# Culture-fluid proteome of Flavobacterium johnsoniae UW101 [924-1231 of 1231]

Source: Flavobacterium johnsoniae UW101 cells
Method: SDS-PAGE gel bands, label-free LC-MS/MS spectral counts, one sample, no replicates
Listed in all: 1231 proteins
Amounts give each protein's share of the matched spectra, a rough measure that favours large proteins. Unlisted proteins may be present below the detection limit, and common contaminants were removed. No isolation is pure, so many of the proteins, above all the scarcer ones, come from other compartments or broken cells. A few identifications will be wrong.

Fjoh_4968 (DUF1573 domain-containing protein) [A5F9Z9]: 150 ppm; rplX (Large ribosomal subunit protein uL24) [A5FMY9]: 150 ppm; Fjoh_2505 (Serine O-acetyltransferase) [A5FGY4]: 150 ppm; Fjoh_2612 (Peptidase family M14-like protein) [A5FGM7]: 150 ppm; infA (Translation initiation factor IF-1) [A5FN00]: 150 ppm; dapF (Diaminopimelate epimerase) [A5FP09]: 150 ppm; Fjoh_4098 (Pectin or pectate lyase-like protein Polysaccharide lyase family 1) [A5FCG0]: 150 ppm; Fjoh_2374 (Chaperone DnaJ domain protein) [A5FHB1]: 150 ppm; Fjoh_4509 (UvrABC system protein A) [A5FBB4]: 150 ppm; Fjoh_1045 (DUF4254 domain-containing protein) [A5FL35]: 150 ppm; Fjoh_3403 (Aspartate ammonia-lyase) [A5FEE7]: 150 ppm; Fjoh_2463 (Acyl-CoA reductase) [A5FH29]: 150 ppm; Fjoh_1131 (PfkB domain carbohydrate kinase) [A5FKV8]: 150 ppm; Fjoh_0709 (Glutamate dehydrogenase) [A5FM17]: 150 ppm; Fjoh_4462 (Heavy metal efflux pump, CzcA family) [A5FBE9]: 150 ppm.
Fjoh_0650 (Riboflavin synthase) [A5FM93]: 150 ppm; purT (Formate-dependent phosphoribosylglycinamide formyltransferase) [A5FJ49]: 120 ppm; Fjoh_2868 (Peptidase family M1, membrane alanine aminopeptidase) [A5FFX2]: 120 ppm; Fjoh_0014 (methylmalonyl-CoA mutase) [A5FP21]: 120 ppm; upp (Uracil phosphoribosyltransferase) [A5FL52]: 120 ppm; Fjoh_0762 (Glycerol-3-phosphate dehydrogenase) [A5FLX1]: 120 ppm; Fjoh_0885 (Outer membrane protein beta-barrel domain-containing protein) [A5FLJ4]: 120 ppm; Fjoh_1890 (TPM domain-containing protein) [A5FIP5]: 120 ppm; adk (Adenylate kinase) [A5FMV7]: 120 ppm; Fjoh_0446 (Beta-ketoacyl-acyl-carrier-protein synthase I) [A5FMT1]: 120 ppm; Fjoh_2147 (Activator of Hsp90 ATPase 1 family protein) [A5FHZ1]: 120 ppm; Fjoh_4207 (DUF1508 domain-containing protein) [A5FC54]: 120 ppm; Fjoh_3273 (Hypothetical lipoprotein) [A5FET4]: 120 ppm; Fjoh_4432 (Hypothetical lipoprotein) [A5FBI3]: 120 ppm; Fjoh_4499 (RagB/SusD domain protein) [A5FBC2]: 120 ppm.
Fjoh_1483 (Glutamine cyclotransferase) [A5FJV3]: 120 ppm; panD (Aspartate 1-decarboxylase) [A5FLR1]: 120 ppm; rnz (Ribonuclease Z) [A5FB77]: 120 ppm; Fjoh_0489 (ABC-type phosphate transport system periplasmic component-like protein) [A5FMP0]: 120 ppm; Fjoh_1783 (Hypothetical lipoprotein) [A5FJ07]: 120 ppm; Fjoh_1083 (Outer membrane protein beta-barrel domain-containing protein) [A5FL07]: 120 ppm; Fjoh_4045 (Xylose isomerase domain protein TIM barrel) [A5FCK9]: 120 ppm; Fjoh_2869 (Candidate carbohydrate-binding protein Carbohydrate-binding module family 9 (CBM9)) [A5FFX3]: 120 ppm; Fjoh_2228 (Uncharacterized protein) [A5FHS0]: 120 ppm; Fjoh_0228 (Glyceraldehyde-3-phosphate dehydrogenase, type I) [A5FNG0]: 120 ppm; Fjoh_4580 (Candidate alpha-glycosyltransferase Glycosyltransferase family 4) [A5FB42]: 120 ppm; Fjoh_3189 (Virulence factor family protein) [A5FF16]: 120 ppm; rplN (Large ribosomal subunit protein uL14) [A5FMZ0]: 120 ppm; Fjoh_0277 (Alcohol dehydrogenase, zinc-binding domain protein) [A5FNA0]: 120 ppm; argH (Argininosuccinate lyase) [A5FED6]: 120 ppm.
Fjoh_4254 (RagB/SusD domain protein) [A5FC07]: 120 ppm; ilvC (Ketol-acid reductoisomerase (NADP(+))) [A5FFY3]: 120 ppm; Fjoh_0133 (DUF493 family protein) [A5FNQ0]: 120 ppm; accD (Acetyl-coenzyme A carboxylase carboxyl transferase subunit beta) [A5FJY2]: 120 ppm; Fjoh_2465 (Carboxypeptidase-like regulatory domain-containing protein) [A5FH31]: 120 ppm; Fjoh_3289 (Hypothetical lipoprotein) [A5FER2]: 120 ppm; lepA (Elongation factor 4) [A5FLU8]: 120 ppm; Fjoh_1398 (Candidate alpha glycosidase Glycoside hydrolase family 13) [A5FK35]: 120 ppm; rpmD (Large ribosomal subunit protein uL30) [A5FN03]: 120 ppm; Fjoh_4468 (DUF3570 domain-containing protein) [A5FBF5]: 120 ppm; Fjoh_0198 (Putative auto-transporter adhesin head GIN domain-containing protein) [A5FNI5]: 120 ppm; Fjoh_1554 (Cytidine deaminase) [A5FJN9]: 120 ppm; Fjoh_0812 (GumN family protein) [A5FLS8]: 120 ppm; Fjoh_1641 (Cytochrome-c oxidase) [A5FJE4]: 120 ppm; Fjoh_1097 (Peptidase) [A5FKZ1]: 120 ppm.
Fjoh_0778 (Candidate alpha-glycosidase Glycoside hydrolase family 31) [A5FLV6]: 120 ppm; Fjoh_1476 (Carboxypeptidase-like regulatory domain-containing protein) [A5FJW3]: 120 ppm; Fjoh_2715 (Glycoside hydrolase family 92) [A5FGD4]: 120 ppm; Fjoh_0008 (Hypothetical lipoprotein) [A5FP15]: 120 ppm; Fjoh_0213 (Tetratricopeptide TPR_2 repeat protein) [A5FNH4]: 120 ppm; Fjoh_2780 (Thioredoxin-related protein-like protein) [A5FG66]: 120 ppm; Fjoh_2809 (DNA primase) [A5FG34]: 120 ppm; Fjoh_1212 (RagB/SusD domain protein) [A5FKM3]: 120 ppm; nuoB (NADH-quinone oxidoreductase subunit B) [A5FKI9]: 120 ppm; Fjoh_4529 (Hypothetical lipoprotein) [A5FB94]: 120 ppm; Fjoh_0197 (Hypothetical lipoprotein) [A5FNI4]: 120 ppm; Fjoh_1593 (Conserved protein/domain typically associated with flavoprotein oxygenase DIM6/NTAB family-like protein) [A5FJK1]: 120 ppm; Fjoh_1468 (Dihydrofolate reductase) [A5FJX2]: 120 ppm; Fjoh_1927 (Cystathionine beta-synthase) [A5FIK4]: 120 ppm; Fjoh_2897 (Uncharacterized protein) [A5FFV3]: 120 ppm.
Fjoh_1014 (7,8-dihydroneopterin aldolase) [A5FL68]: 120 ppm; Fjoh_4940 (Hypothetical lipoprotein) [A5FA28]: 120 ppm; Fjoh_0348 (Cupin domain-containing protein) [A5FN43]: 120 ppm; Fjoh_1925 (RagB/SusD domain protein) [A5FIL9]: 120 ppm; atpH (ATP synthase subunit delta) [A5FL33]: 120 ppm; yidC (Membrane protein insertase YidC) [A5FHA5]: 120 ppm; Fjoh_1541 (Heavy metal transport/detoxification protein) [A5FJP1]: 120 ppm; Fjoh_1019 (Sugar-phosphate isomerase, RpiB/LacA/LacB family) [A5FL61]: 120 ppm; rpmB (Large ribosomal subunit protein bL28) [A5F9Z1]: 120 ppm; Fjoh_1434 (MG2 domain-containing protein) [A5FK07]: 120 ppm; Fjoh_1126 (ribose-phosphate diphosphokinase) [A5FKV3]: 120 ppm; nuoI (NADH-quinone oxidoreductase subunit I) [A5FKJ9]: 120 ppm; ftsY (Signal recognition particle receptor FtsY) [A5F9Y8]: 120 ppm; lysA (Diaminopimelate decarboxylase) [A5FHY9]: 120 ppm; Fjoh_1563 (Candidate beta-glycosidase Glycoside hydrolase family 30) [A5FJM1]: 120 ppm.
Fjoh_1427 (Lipid-A-disaccharide synthase) [A5FK15]: 120 ppm; Fjoh_0215 (TIGR02453 family protein) [A5FNG1]: 120 ppm; Fjoh_2530 (Isochorismatase hydrolase) [A5FGV3]: 120 ppm; Fjoh_0677 (Succinate dehydrogenase (Or fumarate reductase) cytochrome b subunit, b558 family) [A5FM53]: 120 ppm; Fjoh_4960 (Aldo/keto reductase) [A5FA12]: 120 ppm; Fjoh_2276 (Hypothetical lipoprotein) [A5FHL8]: 120 ppm; Fjoh_0984 (Uncharacterized protein) [A5FL98]: 120 ppm; rpsQ (Small ribosomal subunit protein uS17) [A5FMZ1]: 120 ppm; Fjoh_3854 (Hypothetical lipoprotein) [A5FD51]: 120 ppm; Fjoh_1983 (Luciferase-like monooxygenase) [A5FIF4]: 120 ppm; Fjoh_0421 (Hypoxanthine phosphoribosyltransferase) [A5FMV8]: 120 ppm; Fjoh_0220 (Negative transcriptional regulator) [A5FNG6]: 120 ppm; Fjoh_0666 (RagB/SusD domain protein) [A5FM74]: 120 ppm; Fjoh_4039 (TonB-dependent siderophore receptor) [A5FCM0]: 120 ppm; Fjoh_1771 (CarboxypepD_reg-like domain-containing protein) [A5FJ21]: 120 ppm.
Fjoh_0118 (TonB-dependent receptor, plug) [A5FNS1]: 120 ppm; Fjoh_4183 (Glyoxalase/bleomycin resistance protein/dioxygenase) [A5FC80]: 120 ppm; Fjoh_0849 (Hypothetical lipoprotein) [A5FLN3]: 120 ppm; Fjoh_1153 (Uncharacterized protein) [A5FKT6]: 120 ppm; Fjoh_2495 (RNA methylase) [A5FH00]: 120 ppm; Fjoh_2771 (Peptidase family M56, BlaR1) [A5FG75]: 120 ppm; Fjoh_2765 (Beta-Ig-H3/fasciclin) [A5FG84]: 120 ppm; Fjoh_1735 (Pirin domain protein) [A5FJ59]: 120 ppm; Fjoh_1594 (DUF3127 domain-containing protein) [A5FJI5]: 120 ppm; Fjoh_0174 (Hypothetical lipoprotein) [A5FNL0]: 120 ppm; Fjoh_2619 (PASTA domain containing protein) [A5FGL5]: 120 ppm; murC (UDP-N-acetylmuramate--L-alanine ligase) [A5FIY4]: 120 ppm; Fjoh_1417 (GHMP kinase) [A5FK20]: 120 ppm; Fjoh_2552 (peptide-methionine (R)-S-oxide reductase) [A5FGT7]: 120 ppm; Fjoh_0139 (Histone family protein DNA-binding protein) [A5FNN8]: 120 ppm.
Fjoh_4890 (Anthranilate synthase component 1) [A5FA83]: 120 ppm; Fjoh_1302 (Hypothetical lipoprotein) [A5FKE0]: 120 ppm; Fjoh_0203 (ParB-like partition protein) [A5FNH8]: 120 ppm; Fjoh_2223 ((P)ppGpp synthetase I, SpoT/RelA) [A5FHR5]: 120 ppm; Fjoh_2497 (Aspartate racemase) [A5FH02]: 120 ppm; Fjoh_3974 (Candidate N-acetylglucosamine-6-phosphate deacetylase Carbohydrate esterase family 9) [A5FCT2]: 120 ppm; Fjoh_0035 (Asparagine synthetase B) [A5FNZ7]: 120 ppm; hisD (Histidinol dehydrogenase) [A5FFW5]: 120 ppm; Fjoh_1872 (DUF4494 domain-containing protein) [A5FIR5]: 120 ppm; Fjoh_2714 (Glycoside hydrolase family 2) [A5FGD3]: 120 ppm; Fjoh_2561 (C-terminal processing peptidase) [A5FGS8]: 120 ppm; Fjoh_2314 (Outer membrane protein beta-barrel domain-containing protein) [A5FHH3]: 120 ppm; Fjoh_3232 (UspA domain protein) [A5FEX1]: 120 ppm; Fjoh_1904 (Truncated hemoglobins-like protein) [A5FIM9]: 120 ppm; Fjoh_4687 (Arginase/agmatinase/formiminoglutamase) [A5FAT5]: 120 ppm.
Fjoh_1662 (Uncharacterized protein) [A5FJB9]: 120 ppm; ribH (6,7-dimethyl-8-ribityllumazine synthase) [A5FNH3]: 120 ppm; Fjoh_0282 (KpsF/GutQ family protein) [A5FNA5]: 120 ppm; Fjoh_0799 (Riboflavin biosynthesis protein) [A5FLS9]: 120 ppm; atpB (ATP synthase subunit a) [A5FL30]: 120 ppm; rpmE2 (50S ribosomal protein L31) [A5FNT0]: 120 ppm; Fjoh_2725 (PhoH-like protein) [A5FGB6]: 120 ppm; Fjoh_0350 (HAD-superfamily hydrolase, subfamily IA, variant 3) [A5FN28]: 120 ppm; Fjoh_1514 (Pyridoxal-dependent decarboxylase) [A5FJS8]: 120 ppm; Fjoh_1616 (DUF3298 domain-containing protein) [A5FJH5]: 120 ppm; Fjoh_4683 (TPM domain-containing protein) [A5FAT1]: 120 ppm; Fjoh_2390 (2-nitropropane dioxygenase, NPD) [A5FH94]: 120 ppm; Fjoh_0355 (Mannose-1-phosphate guanylyltransferase (GDP)) [A5FN33]: 120 ppm; Fjoh_4741 (Sec-independent protein translocase TatD) [A5FAN5]: 90 ppm; Fjoh_0668 (Endoribonuclease L-PSP) [A5FM61]: 90 ppm.
Fjoh_1692 (DUF6089 domain-containing protein) [A5FJ92]: 90 ppm; Fjoh_2356 (Uncharacterized protein) [A5FHD7]: 90 ppm; Fjoh_2188 (Xylose isomerase domain protein TIM barrel) [A5FHW1]: 90 ppm; Fjoh_1397 (Glycerophosphoryl diester phosphodiesterase) [A5FK48]: 90 ppm; Fjoh_2564 (HipA-like kinase domain-containing protein) [A5FGT1]: 90 ppm; Fjoh_4617 (NAD(P)H dehydrogenase (Quinone)) [A5FB00]: 90 ppm; Fjoh_4608 (Hypothetical lipoprotein) [A5FB14]: 90 ppm; Fjoh_2924 (DNA 3'-5' helicase) [A5FFS5]: 90 ppm; Fjoh_4168 (RagB/SusD domain protein) [A5FCA0]: 90 ppm; Fjoh_4087 (Candidate beta-D-glycosidase/alpha-L-glycosidase Glycoside hydrolase family 43) [A5FCH5]: 90 ppm; Fjoh_0901 (VCBS repeat-containing protein) [A5FLJ3]: 90 ppm; Fjoh_1423 (Protein disulfide-isomerase) [A5FK11]: 90 ppm; Fjoh_3285 (Secreted protein) [A5FES7]: 90 ppm; Fjoh_0501 (DUF2059 domain-containing protein) [A5FMN6]: 90 ppm; Fjoh_2441 (Nicotinate-nucleotide adenylyltransferase) [A5FH54]: 90 ppm.
Fjoh_2940 (Acriflavin resistance protein) [A5FFQ9]: 90 ppm; Fjoh_2599 (Lactate utilization protein B/C) [A5FGQ0]: 90 ppm; Fjoh_3570 (Abasic site processing protein) [A5FDY7]: 90 ppm; Fjoh_2385 (Antitoxin component YwqK of YwqJK toxin-antitoxin module) [A5FHA6]: 90 ppm; Fjoh_4261 (PfkB domain protein) [A5FC02]: 90 ppm; Fjoh_0268 (6-carboxy-5,6,7,8-tetrahydropterin synthase) [A5FNA9]: 90 ppm; Fjoh_1989 (Putative beta-lactamase-inhibitor-like PepSY-like domain-containing protein) [A5FIF1]: 90 ppm; Fjoh_2342 (Hypothetical lipoprotein) [A5FHF7]: 90 ppm; Fjoh_3461 (histidine kinase) [A5FE88]: 90 ppm; Fjoh_2193 (GreA/GreB family elongation factor) [A5FHU8]: 90 ppm; Fjoh_0664 (Omega-amidase YafV) [A5FM72]: 90 ppm; Fjoh_3382 (Hypothetical lipoprotein) [A5FEI1]: 90 ppm; Fjoh_2375 (Secreted protein) [A5FHB2]: 90 ppm; Fjoh_3244 (Phospholipase/Carboxylesterase) [A5FEW5]: 90 ppm; Fjoh_4189 (YhcH/YjgK/YiaL family protein) [A5FC69]: 90 ppm.
Fjoh_1338 (SnoaL-like domain-containing protein) [A5FK93]: 90 ppm; Fjoh_4342 (Heat shock protein DnaJ domain protein) [A5FBR5]: 90 ppm; Fjoh_0627 (Uncharacterized protein) [A5FMA5]: 90 ppm; Fjoh_4603 (Amidohydrolase peptidase family M20D) [A5FB23]: 90 ppm; Fjoh_0320 (Acyl-(Acyl carrier protein)-like protein) [A5FN71]: 90 ppm; Fjoh_1589 (Hypothetical lipoprotein) [A5FJJ7]: 90 ppm; uvrB (UvrABC system protein B) [A5FHX1]: 90 ppm; Fjoh_3598 (Uncharacterized protein) [A5FDW3]: 90 ppm; Fjoh_1683 (Kelch repeat-containing protein) [A5FJA8]: 90 ppm; Fjoh_0672 (Peptidase M19, renal dipeptidase) [A5FM65]: 90 ppm; Fjoh_4897 (Gamma-glutamylcyclotransferase AIG2-like domain-containing protein) [A5FA74]: 90 ppm; rpmI (Large ribosomal subunit protein bL35) [A5FP03]: 90 ppm; Fjoh_1363 (Peptidase family M56, BlaR1) [A5FK81]: 90 ppm; Fjoh_3242 (Transcriptional regulator, AraC family) [A5FEW3]: 90 ppm; Fjoh_1538 (Single-stranded DNA-binding protein) [A5FJQ5]: 90 ppm.
rpmJ (Large ribosomal subunit protein bL36) [A5FMZ9]: 90 ppm; Fjoh_2148 (Activator of Hsp90 ATPase 1 family protein) [A5FHZ2]: 90 ppm; Fjoh_0639 (Beta-lactamase-inhibitor-like PepSY-like domain-containing protein) [A5FMA0]: 90 ppm; Fjoh_3479 (Histidyl-tRNA synthetase) [A5FE74]: 90 ppm; Fjoh_1437 (Hypothetical lipoprotein) [A5FJZ7]: 90 ppm; Fjoh_3861 (beta-glucosidase) [A5FD44]: 90 ppm; Fjoh_5037 (Short-chain dehydrogenase/reductase SDR) [A5F9T3]: 90 ppm; Fjoh_0553 (Dihydroorotase, multifunctional complex type) [A5FMI4]: 90 ppm; tgt (Queuine tRNA-ribosyltransferase) [A5FNZ0]: 90 ppm; fbp (Fructose-1,6-bisphosphatase class 1) [A5FMJ5]: 90 ppm; Fjoh_4712 (Ribosomal large subunit pseudouridine synthase D) [A5FAQ6]: 90 ppm; Fjoh_4594 (Ribosomal RNA small subunit methyltransferase E) [A5FB28]: 90 ppm; Fjoh_2248 (TonB-dependent receptor) [A5FHN6]: 90 ppm; Fjoh_4626 (DUF4202 domain-containing protein) [A5FAZ1]: 90 ppm; Fjoh_1913 (Peptidoglycan hydrolase) [A5FIM2]: 90 ppm.
Fjoh_4986 (Fumarylacetoacetate (FAA) hydrolase) [A5F9Y5]: 90 ppm; Fjoh_0820 (Hypothetical lipoprotein) [A5FLS2]: 90 ppm; Fjoh_2787 (Tetratricopeptide TPR_2 repeat protein) [A5FG56]: 90 ppm; obg (GTPase Obg) [A5FMX0]: 90 ppm; fpaP (Proline iminopeptidase) [A5FIF5]: 90 ppm; Fjoh_1029 (Chain length determinant protein) [A5FL56]: 90 ppm; Fjoh_1433 (RNA polymerase, sigma 70 subunit, RpoD family) [A5FK06]: 90 ppm; Fjoh_4782 (Acyl-CoA synthetase (AMP-forming)/AMP-acid ligase II-like protein) [A5FAI7]: 90 ppm; wza (Wza) [A5FN23]: 90 ppm; Fjoh_2410 (HTH OST-type domain-containing protein) [A5FH80]: 90 ppm; Fjoh_0491 (Biopolymer transporter ExbD) [A5FMP2]: 90 ppm; pyrD (Dihydroorotate dehydrogenase (quinone)) [A5FHT2]: 90 ppm; gldB (GldB) [A5FJ02]: 90 ppm; Fjoh_4887 (Nitroreductase) [A5FA80]: 90 ppm; Fjoh_2509 (Smr domain-containing protein) [A5FGY8]: 90 ppm.
prfA (Peptide chain release factor 1) [A5FHI8]: 90 ppm; Fjoh_1000 (Outer membrane chaperone Skp (OmpH)) [A5FL83]: 90 ppm; Fjoh_0351 (Phosphodiesterase) [A5FN29]: 90 ppm; Fjoh_3687 (Helicase HerA central domain-containing protein) [A5FDM3]: 90 ppm; Fjoh_0305 (N-acetylneuraminate synthase) [A5FN74]: 90 ppm; Fjoh_4905 (UPF0246 protein Fjoh_4905) [A5FA67]: 90 ppm; Fjoh_3448 (3-hydroxybutyryl-CoA dehydrogenase) [A5FEA7]: 90 ppm; Fjoh_0713 (Short-chain dehydrogenase/reductase SDR) [A5FM21]: 90 ppm; Fjoh_4547 (Phosphoribosyltransferase) [A5FB68]: 90 ppm; Fjoh_1917 (D-isomer specific 2-hydroxyacid dehydrogenase, NAD-binding) [A5FIM6]: 90 ppm; Fjoh_3843 (Peptidase S41) [A5FD68]: 90 ppm; Fjoh_4429 (Candidate alpha-glucosidase Glycoside hydrolase family 97) [A5FBI0]: 90 ppm; Fjoh_4561 (RagB/SusD domain protein) [A5FB55]: 90 ppm; Fjoh_2746 (Candidate alpha-glycosidase Glycoside hydrolase family 31) [A5FGA0]: 90 ppm; Fjoh_1399 (Candidate alpha glycosidase Glycoside hydrolase family 13) [A5FK36]: 90 ppm.
Fjoh_1412 (Long-chain fatty acid transport protein) [A5FK27]: 90 ppm; Fjoh_4093 (Candidate pectin or pectate lyase Polysaccharide lyase family 1) [A5FCG8]: 90 ppm; Fjoh_5049 (ABC transporter related) [A5F9S2]: 90 ppm; Fjoh_3950 (OmpA/MotB domain protein) [A5FCV5]: 90 ppm; Fjoh_4944 (N-acetylmuramoyl-L-alanine amidase) [A5FA27]: 90 ppm; Fjoh_1789 (Outer membrane protein beta-barrel domain-containing protein) [A5FIZ8]: 90 ppm; Fjoh_0347 (Nucleotidyl transferase) [A5FN42]: 90 ppm; Fjoh_3499 (DoxX family protein) [A5FE57]: 90 ppm; hisB (Histidine biosynthesis bifunctional protein HisB) [A5FFX9]: 90 ppm; Fjoh_3206 (Uncharacterized protein) [A5FEZ9]: 90 ppm; Fjoh_3126 (RagB/SusD domain protein) [A5FF76]: 90 ppm; Fjoh_1491 (O-acetylhomoserine/O-acetylserine sulfhydrylase) [A5FJU3]: 90 ppm; Fjoh_0359 (NAD-dependent epimerase/dehydratase) [A5FN21]: 90 ppm; Fjoh_0354 (dTDP-glucose 4,6-dehydratase) [A5FN32]: 90 ppm; Fjoh_2887 (DUF4846 domain-containing protein) [A5FFW0]: 90 ppm.
fabZ (Multifunctional fusion protein) [A5FFU1]: 90 ppm; Fjoh_3948 (Hypothetical lipoprotein) [A5FCW7]: 90 ppm; Fjoh_4192 (Pectate lyase superfamily protein domain-containing protein) [A5FC72]: 90 ppm; Fjoh_2623 (Rhodanese domain protein) [A5FGL9]: 90 ppm; Fjoh_2041 (Glycoside hydrolase family 92) [A5FI93]: 90 ppm; proC (Pyrroline-5-carboxylate reductase) [A5FLP2]: 90 ppm; Fjoh_2953 (3-deoxy-D-manno-octulosonate 8-phosphate phosphatase, YrbI family) [A5FFP2]: 90 ppm; Fjoh_0333 (dTDP-4-dehydrorhamnose 3,5-epimerase) [A5FN48]: 90 ppm; Fjoh_2294 (Phenazine biosynthesis protein PhzF family) [A5FHK5]: 90 ppm; Fjoh_0847 (Serine--tRNA ligase) [A5FLP7]: 90 ppm; Fjoh_4788 (Beta-lactamase) [A5FAH8]: 90 ppm; Fjoh_1674 (MscS Mechanosensitive ion channel) [A5FJB5]: 90 ppm; Fjoh_1447 (GAF domain-containing protein-like protein) [A5FJZ4]: 90 ppm; Fjoh_1841 (Phosphodiesterase I) [A5FIV0]: 90 ppm; Fjoh_2946 (Anti-sigma K factor RskA C-terminal domain-containing protein) [A5FFQ0]: 90 ppm.
Fjoh_0610 (MORN repeat protein) [A5FMC4]: 90 ppm; Fjoh_4759 (DUF4251 domain-containing protein) [A5FAK9]: 90 ppm; Fjoh_4219 (Beta-lactamase) [A5FC48]: 90 ppm; Fjoh_0323 (DegT/DnrJ/EryC1/StrS aminotransferase) [A5FN57]: 90 ppm; Fjoh_2380 (OsmC family protein) [A5FHB7]: 90 ppm; Fjoh_1306 (3-isopropylmalate dehydratase small subunit) [A5FKC5]: 90 ppm; Fjoh_4902 (Outer membrane efflux protein) [A5FA64]: 90 ppm; Fjoh_3472 (5'-Nucleotidase domain protein) [A5FE84]: 90 ppm; kduI (4-deoxy-L-threo-5-hexosulose-uronate ketol-isomerase) [A5FBZ2]: 90 ppm; Fjoh_0517 (prephenate dehydratase) [A5FML6]: 90 ppm; Fjoh_4286 (Efflux transporter, RND family, MFP subunit) [A5FBW7]: 90 ppm; Fjoh_0067 (Thioesterase superfamily protein) [A5FNW8]: 90 ppm; Fjoh_2859 (Acetate--CoA ligase) [A5FFY2]: 90 ppm; Fjoh_1309 (Short-chain dehydrogenase/reductase SDR) [A5FKC8]: 90 ppm; murB (UDP-N-acetylenolpyruvoylglucosamine reductase) [A5FNG4]: 90 ppm.
Fjoh_1508 (Methionine synthase) [A5FJS2]: 90 ppm; Fjoh_0136 (ATPase-like protein) [A5FNQ3]: 90 ppm; Fjoh_4584 (Mammalian cell entry related domain protein) [A5FB31]: 90 ppm; Fjoh_0001 (Riboflavin biosynthesis protein RibD) [A5FP24]: 90 ppm; Fjoh_1418 (3-hydroxy-3-methylglutaryl coenzyme A reductase) [A5FK21]: 90 ppm; Fjoh_4586 (Organic solvent tolerance protein OstA-like protein) [A5FB33]: 90 ppm; pepT (Peptidase T) [A5FHU2]: 90 ppm; pyrG (CTP synthase) [A5FHA4]: 90 ppm; kynU (Kynureninase) [A5FMM4]: 90 ppm; Fjoh_2727 (Cof-like hydrolase) [A5FGB8]: 90 ppm; rplJ (Large ribosomal subunit protein uL10) [A5FIJ1]: 90 ppm; Fjoh_4132 (Efflux transporter, RND family, MFP subunit) [A5FCD4]: 90 ppm; Fjoh_2252 (asparagine synthase (glutamine-hydrolyzing)) [A5FHP0]: 90 ppm; Fjoh_0171 (Glycosidase) [A5FNK7]: 90 ppm; Fjoh_2004 (Beta-lactamase domain protein) [A5FID6]: 90 ppm.
Fjoh_0040 (Uncharacterized protein) [A5FNY5]: 90 ppm; Fjoh_0009 (2-keto-4-methylthiobutyrate aminotransferase) [A5FP16]: 90 ppm; Fjoh_4065 (Ribonucleoside-diphosphate reductase, alpha chain) [A5FCJ4]: 90 ppm; Fjoh_2520 (Glycosyltransferase family 9) [A5FGW3]: 90 ppm; Fjoh_3868 (cellulase) [A5FD37]: 90 ppm; Fjoh_4053 (Transcriptional regulator, Crp/Fnr family) [A5FCJ9]: 90 ppm; Fjoh_4702 (Cytokinin riboside 5'-monophosphate phosphoribohydrolase) [A5FAR5]: 90 ppm; hisA (1-(5-phosphoribosyl)-5-[(5-phosphoribosylamino)methylideneamino] imidazole-4-carboxamide isomerase) [A5FFX7]: 90 ppm.